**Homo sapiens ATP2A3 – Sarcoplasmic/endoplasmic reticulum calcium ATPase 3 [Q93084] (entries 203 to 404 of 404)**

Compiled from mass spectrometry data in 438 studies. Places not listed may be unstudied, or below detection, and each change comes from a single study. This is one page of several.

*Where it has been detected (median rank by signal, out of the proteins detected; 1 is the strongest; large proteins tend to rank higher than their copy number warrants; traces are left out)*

• MV4-11 cells [no. 2200 of 6300 (6 studies, 1400 to 4000)]
• BT-474 cells [no. 2200 of 6100 (3 studies, 210 to 2300)]
• adrenal medulla [no. 1400 of 2400 (1 study)]
• liver [no. 2200 of 6100 (5 studies, 790 to 4800)]
• medulloblastoma [no. 2500 of 7700 (2 studies, 1100 to 3800)]
• skin [no. 2000 of 5000 (4 studies, 960 to 2600)]
• SKM-1 cells [no. 2200 of 6000 (1 study)]
• ileum [no. 1700 of 3500 (1 study)]
• lung [no. 2000 of 4700 (7 studies, 680 to 3600)]
• pancreatic tumor epithelium [no. 1600 of 3200 (1 study)]
• intestinal epithelial cell monolayers [no. 2200 of 5500 (1 study)]
• SIG-M5 cells [no. 2200 of 5800 (1 study)]
• sperm [no. 2100 of 5000 (4 studies, 1200 to 2900)]
• skull bone marrow [no. 2000 of 4300 (1 study)]
• HCC1937 cells [no. 1900 of 4100 (1 study)]
• mesenchymal stem cells [no. 2600 of 7500 (1 study)]
• head and neck squamous cell carcinoma tumor [no. 2900 of 9200 (1 study)]
• HaCaT cells (Homo sapiens with Human alphaherpesvirus 1) [no. 2400 of 5800 (1 study)]
• LP-1 cells [no. 2900 of 8100 (1 study)]
• T47D cells [no. 2500 of 6200 (2 studies, 2100 to 3000)]
• AMO-1 cells [no. 2000 of 3900 (2 studies, 1600 to 2400)]
• OCI-AML3 cells [no. 2100 of 4300 (3 studies, 1900 to 2400)]
• KG-1 cells [no. 2500 of 6000 (1 study)]
• craniopharyngioma [no. 2400 of 5300 (1 study)]
• HaCaT cells [no. 2500 of 5800 (1 study)]
• H460 cells [no. 2700 of 6500 (1 study)]
• dental plaque (microbial community with Homo sapiens) [no. 1700 of 2500 (1 study)]
• colon submucosa/wall [no. 1800 of 3000 (1 study)]
• enteroids [no. 2700 of 6300 (1 study)]
• thoracic aorta [no. 2800 of 6800 (1 study)]
• heart left ventricle [no. 1700 of 2500 (1 study)]
• Caco-2 cells (Homo sapiens with Severe acute respiratory syndrome coronavirus 2) [no. 2500 of 5200 (1 study)]
• 143B cells [no. 2300 of 4500 (1 study)]
• THP-1 macrophages [no. 2600 of 5500 (4 studies, 2200 to 3500)]
• KMS-34 cells [no. 2400 of 4700 (1 study)]
• melanoma tumor [no. 1800 of 2700 (1 study)]
• adrenal gland [no. 2800 of 6300 (3 studies, 790 to 4300)]
• THP-1 cells [no. 2800 of 6100 (10 studies, middle half 1600 to 3600)]
• kidney [no. 2400 of 4600 (2 studies, 1400 to 3500)]
• embryoid bodies [no. 3600 of 9500 (1 study)]
• iPSC-derived cardioids [no. 2500 of 4600 (1 study)]
• liver metastasis [no. 3200 of 7000 (1 study)]
• hCMEC/D3 cells [no. 2200 of 3200 (1 study)]
• oral squamous cell carcinoma [no. 2600 of 4600 (1 study)]
• rectal cancer [no. 2500 of 4000 (1 study)]
• VCaP cells [no. 3100 of 6300 (2 studies, 2800 to 3400)]
• BT-20 cells [no. 3100 of 6000 (2 studies, 2500 to 3600)]
• OPM-2 cells [no. 3600 of 8100 (1 study)]
• RS4;11 cells [no. 3200 of 5800 (1 study)]
• synovial membrane [no. 3500 of 7000 (1 study)]
• KG-1a cells [no. 3200 of 6000 (1 study)]
• prostate cancer organoids [no. 3500 of 7100 (1 study)]
• tumor [no. 3300 of 6200 (1 study)]
• medulloblastoma tumor [no. 3900 of 8300 (1 study)]
• patient-derived tumoroids [no. 3500 of 6600 (1 study)]
• colon organoids [no. 3700 of 7500 (1 study)]
• pancreatic duct-like organoids [no. 2700 of 3900 (1 study)]
• iPSC-derived macrophages [no. 3200 of 5300 (3 studies, 1900 to 3600)]
• COR-L24 cells [no. 4200 of 8500 (1 study)]
• metastatic pancreatic ductal adenocarcinoma tumor [no. 3800 of 7000 (1 study)]
• breast [no. 3700 of 6600 (2 studies, 3200 to 4300)]
• HFFF-TERT fibroblasts (Homo sapiens with human cytomegalovirus) [no. 3500 of 5800 (1 study)]
• jejunal mucosa [no. 3800 of 6400 (1 study)]
• DKFZ-BT66 cells [no. 3600 of 5700 (1 study)]
• SU.86.86 cells [no. 4300 of 7900 (1 study)]
• HEK293T cells [no. 4400 of 8100 (1 study)]
• A549 cells (Homo sapiens with Influenza A virus) [no. 4600 of 8600 (1 study)]
• MDA-MB-468 cells [no. 5200 of 11000 (1 study)]
• MDA-MB-231 cells [no. 3800 of 5700 (3 studies, 2800 to 5400)]
• ovarian tumor [no. 4600 of 8100 (2 studies, 3800 to 5500)]
• NB1 cells [no. 4800 of 8300 (2 studies, 2600 to 6900)]
• iPSC-derived cardiomyocytes [no. 5500 of 11000 (1 study)]
• intestinal organoid monolayers (Homo sapiens with microbial community) [no. 4400 of 6300 (1 study)]
• LS180 cells [no. 5900 of 11000 (1 study)]
• cultured cancer cells [no. 5200 of 8300 (1 study)]
• HCT116 cells [no. 5000 of 7800 (5 studies, 4200 to 6500)]
• embryonic stem cells [no. 4700 of 6900 (1 study)]
• induced pluripotent stem cells [no. 5100 of 7800 (7 studies, 600 to 6300)]
• KYSE-270 cells [no. 5200 of 8300 (1 study)]
• SK-N-BE(2) cells [no. 5000 of 7600 (1 study)]
• HT-29 cells [no. 5700 of 9100 (3 studies, 4600 to 6400)]
• SW1463 cells [no. 5700 of 8600 (1 study)]
• PSN1 cells [no. 6100 of 8900 (1 study)]

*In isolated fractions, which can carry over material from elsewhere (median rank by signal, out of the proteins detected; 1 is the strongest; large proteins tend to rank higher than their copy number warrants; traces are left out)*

• SK-BR-3 cells, membranes [no. 85 of 2500 (1 study)]
• blood plasma, extracellular vesicles [no. 110 of 2000 (4 studies, 50 to 310)]
• platelets, secretome [no. 120 of 1900 (1 study)]
• platelets, extracellular vesicles [no. 85 of 810 (1 study)]
• hemodialysis filter membrane eluate, eluate [no. 120 of 1000 (1 study)]
• skeletal muscle, mitochondria-enriched fraction [no. 140 of 1100 (1 study)]
• gastric mucus, mucus [no. 170 of 970 (1 study)]
• P493-6 cells, membranes [no. 320 of 2700 (1 study)]
• bone marrow, extracellular vesicles [no. 220 of 950 (1 study)]
• PLB-985 cells, extracellular vesicles [no. 290 of 1400 (1 study)]
• NCCIT cells, membranes [no. 440 of 3400 (1 study)]
• plasma cells, cell surface [no. 470 of 3500 (1 study)]
• MCF7 cells, membrane and organelle fraction [no. 380 of 1800 (1 study)]
• PLB-985 cells, extracellular vesicles (Homo sapiens with Aspergillus fumigatus) [no. 370 of 1500 (1 study)]
• rhabdomyosarcoma cells, membranes [no. 620 of 3300 (1 study)]
• K562 cells, lysosomes [no. 760 of 3700 (1 study)]
• SU-DHL-5 cells, chromatin [no. 730 of 3400 (1 study)]
• K562 cells, lysosomal insoluble fraction [no. 750 of 3600 (1 study)]
• myeloma plasma cells, cell surface [no. 610 of 2000 (1 study)]
• MCF-7 cells, extracellular vesicles [no. 620 of 2100 (1 study)]
• MM.1S cells, cell surface [no. 760 of 2900 (1 study)]
• AMO-1 cells, cell surface [no. 810 of 3000 (2 studies, 640 to 990)]
• KE-37 cells, centrosomes [no. 840 of 3000 (1 study)]
• HEK293 cells, soluble fraction [no. 1200 of 4300 (1 study)]

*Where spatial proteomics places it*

• endoplasmic reticulum [THP-1 cells]
• plasma membrane (UniProt gives nucleus and endoplasmic reticulum) [A549 cells]

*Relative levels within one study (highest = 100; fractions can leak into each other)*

• haematopoietic and lymphoid cancer cell lines 100, biliary tract cancer cell lines 30, breast cancer cell lines 27, prostate cancer cell lines 19, down to thyroid cancer cells 6
• SK-BR-3 cells 100, MCF7 cells 60, LCC2 cells 46, HCC70 cells 20, down to HCC1569 cells 16
• HCC1419 cells 100, MCF7 cells 60, T47D cells 20, BT-20 cells 17, down to HCC38 cells 14
• SUM185PE cells 100, HCC2157 cells 29, HCC1937 cells 21, HCC1599 cells 19, down to MDA-MB-231 cells 16
• Kupffer cells 100
• KOPN-8 cells cell surface 100, REH cells cell surface 79, EBV B lymphoblastoid cells cell surface 47, RS4;11 cells cell surface 21, down to SEM cells cell surface 14
• SET-2 cells 100, ME-1 cells 76, HL-60 cells 74, Kasumi-1 cells 57, down to KG-1a cells 11
• MOLT-13 cells 100, PF-382 cells 83, COG-LL-317 cells 77, P12-ICHIKAWA cells 71, down to 697 cells 11
• TT cells 100, COR-L24 cells 12, SU.86.86 cells 9, KYSE-270 cells 4
• SK-BR-3 cells membranes 100, Caco-2 cells membranes 14
• RPE1 cells 100, HCT116 cells 86, U2OS cells 57, HEK293T cells 56
• MCF7 cells 100, K562 cells 48, Jurkat cells 8
• Jurkat cells 100, MCF7 cells 51, K562 cells 18, GAMG cells 1, down to HEK293 cells 1
• NOMO-1 cells 100, MOLM-16 cells 62, K562 cells 25

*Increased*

• ascending colon biopsies from pediatric patients | Crohn's disease affected area vs control | 2.4× (n=32)
• ascending colon biopsies from pediatric patients | ulcerative colitis affected area vs control | 2.7× (n=30)
• chronically stimulated human primary CD8+ T cells expanded in culture | TWS119 (7 µmol/L) vs DMSO | 1.5× (n=3)
• differentiated epithelial cells of human colon organoids grown in vitro vs stem cells of human colon organoids grown in vitro | differentiated cells vs stem cells | 1.5× (n=3)
• human HEK293 cells | ATP5F1B knockout vs wild type | quantified only in ATP5F1B KO (n=3)
• human HL-60 cells | ATRA (10 µM, 72 h) vs no ATRA, wild type | 2.1× (n=2)
• human HL-60 clone 15 cells | sodium butyrate (0.5 mM, 5 days) vs undifferentiated | 1.5× (n=4)
• H9 human embryonic stem cells differentiating into induced neurons by NGN2 induction | day 1 vs day 0 of neuronal differentiation | 3× (n=2)
• H9 human embryonic stem cells differentiating into induced neurons by NGN2 induction | day 2 vs day 0 of neuronal differentiation | 5.2× (n=2)
• H9 human embryonic stem cells differentiating into induced neurons by NGN2 induction | day 4 vs day 0 of neuronal differentiation | 2.4× (n=2)
• day-12 induced neurons derived from human H9 embryonic stem cells | FAM134A/B/C, TEX264 and CCPG1 quintuple knockout vs wild type | 1.4× (n=3)
• infrarenal abdominal aorta tissue from human adults | aneurysm tissue without thrombus vs control aorta | 8.2× (n=5)
• human induced pluripotent stem cells differentiated into keratinocytes in culture | day 17 of differentiation vs day 0 | 3.3× (n=5)
• human KOLF2.1J iPSCs differentiated into neurons in culture | day 3 of neuronal differentiation vs undifferentiated iPSCs | 2.2× (n=5)
• human jejunal enteroids derived from adult stem cells | apical-out suspension culture vs Matrigel culture, both in differentiation medium for 6 days | 3.2× (n=4)
• human K562 cells with SNORD127 gene inactivated | PMA vs untreated, in SNORD127-inactivated cells | 2.3× (n=3)
• human K562 cells with SNORD98 gene inactivated | PMA vs untreated, in SNORD98-inactivated cells | 2× (n=4)
• human K562 cells with SNORD91A gene inactivated | PMA vs untreated, in SNORD91A-inactivated cells | 2.5× (n=4)
• formalin-fixed paraffin-embedded liver tissue from patients with hepatocellular carcinoma | lymphocyte-rich hepatocellular carcinoma vs adjacent normal tissue | 5.2× (n=13)
• immune cell-depleted cell pellets (tumor, hepatocyte and stromal cells) from liver tissue of patients with hepatocellular carcinoma | hepatocellular carcinoma tumor vs adjacent non-tumorous liver | 3.6× (n=29)
• early-stage non-small cell lung cancer tumours | large cell neuroendocrine carcinoma vs adenocarcinoma | 1.4× (n=10)
• human MCF7 breast cancer cells | STARD7 shRNA knockdown vs control shRNA | 2.5× (n=3)
• human MCF7 breast cancer cells | long-term estrogen-deprived (LTED) vs parental, both serum-starved and unstimulated | 2.7× (n=3)
• human MCF7 breast cancer cells | tamoxifen-resistant (TAMR) vs parental, both serum-starved and unstimulated | 2.7× (n=3)
• human MCF7 breast cancer cells | long-term estrogen-deprived (LTED) cells in their own estrogen-free medium vs parental cells in normal medium | 5.1× (n=3)
• human MCF7 breast cancer cells | tamoxifen-resistant (TAMR) cells with 4-hydroxytamoxifen vs parental cells in normal medium | 3.6× (n=3)
• human MCF7 breast cancer cells | long-term estrogen deprivation vs parental regular medium | 5.7× (n=3)
• mitochondria isolated from COX4I1-knockout human MOLM-13 leukemia cells | wild-type COX4I1 cDNA vs empty vector | 1.6× (n=3)
• human SEM B-cell acute lymphoblastic leukemia cells carrying an auxin-inducible degron on CTCF | CTCF degradation by IAA (48 h) vs untreated | 1.6× (n=3)
• sonicate fluid from arthroplasty components removed at revision surgery from people | periprosthetic joint infection vs non-infectious arthroplasty failure | 8.8× (n=24)
• formalin-fixed paraffin-embedded testis biopsies from men with azoospermia | Sertoli cell only syndrome vs obstructive azoospermia with normal spermatogenesis | 2.8× (n=9)
• PMA-differentiated human THP-1 macrophages vs human THP-1 cells | PMA-differentiated M0 macrophages vs undifferentiated THP-1 monocytes | 1.7× (n=3)
• tissue-engineered human veins | reconditioning with whole blood vs decellularized | 2.8× (n=15)

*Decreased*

• adrenal gland tissue from children | adrenocortical tumour vs normal adrenal tissue | 2× (n=32)
• primary B cells isolated from human peripheral blood and cultured | EBV infection (2 days) vs uninfected | 1.7× (n=3)
• primary B cells isolated from human peripheral blood and cultured | EBV infection (4 days) vs uninfected | 3× (n=3)
• primary B cells isolated from human peripheral blood and cultured | EBV infection (7 days) vs uninfected | 3.1× (n=3)
• primary B cells isolated from human peripheral blood and cultured | EBV infection (14 days) vs uninfected | 2.8× (n=3)
• primary B cells isolated from human peripheral blood and cultured | EBV infection (28 days) vs uninfected | 2.6× (n=3)
• primary chronic lymphocytic leukemia B cells from peripheral blood of patients, cultured ex vivo | 96 h after BCR stimulation vs before stimulation | 2× (n=6)
• extracellular vesicles isolated from the interstitium of human colon tissue | colon tumour vs non-tumour mucosa | 1.7× (n=10)
• colon tissue from colorectal cancer patients | colorectal cancer tumor vs adjacent normal tissue | 1.7× (n=45)
• colorectal carcinoma tissue vs colorectal adenoma tissue | colorectal cancer vs adenoma | 2.1× (n=30)
• embryoid bodies differentiated from human hi12 iPSCs vs human hi12 induced pluripotent stem cells | embryoid bodies vs iPSCs | 2.3× (n=3)
• embryoid bodies differentiated from human H9 embryonic stem cells vs human H9 embryonic stem cells | embryoid body differentiation vs undifferentiated stem cells | 1.3× (n=3)
• human HCT116 colorectal cancer cells | BRG1 knockout after 8 months vs early time point | 1.4× (n=2)
• human HT-29 colorectal adenocarcinoma cells | 25 µM mitragynine (24 h) vs DMSO vehicle | 1.6× (n=5)
• H9 human embryonic stem cells differentiating into induced neurons by NGN2 induction | day 8 vs day 0 of neuronal differentiation | 2.6× (n=2)
• H9 human embryonic stem cells differentiating into induced neurons by NGN2 induction | day 10 vs day 0 of neuronal differentiation | 4.5× (n=2)
• H9 human embryonic stem cells differentiating into induced neurons by NGN2 induction | day 12 vs day 0 of neuronal differentiation | 8.3× (n=2)
• human induced pluripotent stem cells differentiated into keratinocytes in culture | passage 0 vs day 17 of differentiation | quantified only in Day 17 (n=5)
• human KOLF2.1J iPSCs differentiated into neurons in culture | day 14 of neuronal differentiation vs undifferentiated iPSCs | 1.9× (n=5)
• human KOLF2.1J iPSCs differentiated into neurons in culture | day 28 of neuronal differentiation vs undifferentiated iPSCs | quantified only in day 0 (n=5)
• human JeKo-1 mantle cell lymphoma cells with CRISPR activation | RNF19B activation vs non-targeting control, both after CTL019 CAR-T cells | 1.8× (n=3)
• human K562 chronic myeloid leukemia cells and their imatinib-resistant derivative ImR | imatinib-resistant ImR vs parental K562, both drug-free | 1.6× (n=4)
• membrane proteins from human lung adenocarcinoma cell lines | CL1-5 cell line vs CL1-0 cell line | quantified only in CL1-0 (n=3)
• laser-microdissected cells from FFPE lymph node tissue of a patient with composite lymphoma | classical Hodgkin lymphoma cells vs germinal centre B cells | 2.4× (n=4, technical repeats)
• laser-microdissected cells from FFPE lymph node tissue of a patient with composite lymphoma | classical Hodgkin lymphoma cells vs small lymphocytic lymphoma cells | 2× (n=4, technical repeats)
• monocyte-derived myeloid cells from healthy human blood donors vs monocytes from healthy human blood donors | M2 macrophages vs monocytes | 1.9× (n=3)
• human MCF7 breast cancer cells | miR-200c knockout vs wild type, both treated with 5 µM doxorubicin for 6 h | 2.4× (n=3)
• human NCI-H510 small cell lung cancer cells with doxycycline-inducible ONECUT2 | ONECUT2 induction with doxycycline vs uninduced | 1.8× (n=4)
• formalin-fixed paraffin-embedded pancreas tissue from people | pancreatic ductal adenocarcinoma vs normal | 2.2× (n=9)
• in vitro stimulated primary human T cells | chronic vs acute stimulation at day 6 | 2× (n=3)
• in vitro stimulated primary human T cells | chronic vs acute stimulation at day 8 | 2.7× (n=3)

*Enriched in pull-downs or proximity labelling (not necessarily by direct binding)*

• streptavidin pull-downs of biotinylated proteins from human HMC-1.2 mast cell leukemia cells expressing IRE1α-TurboID vs streptavidin pull-downs of biotinylated proteins from human HMC-1.2 mast cell leukemia cells expressing V5-TurboID | IRE1α-TurboID vs V5-TurboID control, both with tunicamycin | quantified only in IRE1a TM (n=3)
• streptavidin pull-downs from patient-derived glioblastoma culture U3017MG | surface-biotinylated capture vs control capture, hypoxia | quantified only in Surface hypoxia (n=3)
• KMT2A-rearranged B-cell precursor acute lymphoblastic leukemia patient-derived xenograft cells isolated from spleens of NSG mice | surface biotinylation pull-down vs non-biotinylated control | 4.4× (n=11)
• anti-TBC1D4 immunoprecipitates from human skeletal muscle | anti-TBC1D4 pull-down (basal) vs control IgG | 4.4× (n=4)
• anti-TBC1D4 immunoprecipitates from human skeletal muscle | anti-TBC1D4 pull-down (insulin-stimulated) vs control IgG | 5.3× (n=4)
• streptavidin pull-downs after antibody-targeted ProtA-Turbo biotinylation in human U937 cells | H3K9me3-targeted ProtA-Turbo vs IgG-targeted control | quantified only in H3K9me3 targeted (n=3)

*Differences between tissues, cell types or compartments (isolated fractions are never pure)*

• Homo sapiens | primary adipocytes vs stromal vascular fraction | 2.8× lower (n=7)
• Homo sapiens CD4+ T cells | membrane/organelle fraction vs cytosol, resting cells | 5.3× higher (n=3)
• Homo sapiens | CD8+ T cells vs B cells | 2.7× lower (n=4)
• cortical brain tissue of healthy adult humans | isolated cerebral vessels vs bulk cortical tissue | quantified only in Isolated vessels (n=4)
• laser-microdissected formalin-fixed paraffin-embedded lung sections from people with idiopathic pulmonary fibrosis | blood vessels vs alveoli | 3.1× higher (n=3)
• Homo sapiens | MCF-7 vs HEK293 cells | 13× higher (n=3)
• Homo sapiens | monocytes vs CD8+ T cells | 1.8× lower (n=4)
• Homo sapiens | islets vs exocrine tissue, non-pregnant | 4.9× higher (n=6)
• Homo sapiens | whole adipose tissue vs stromal vascular fraction | 2.4× lower (n=7)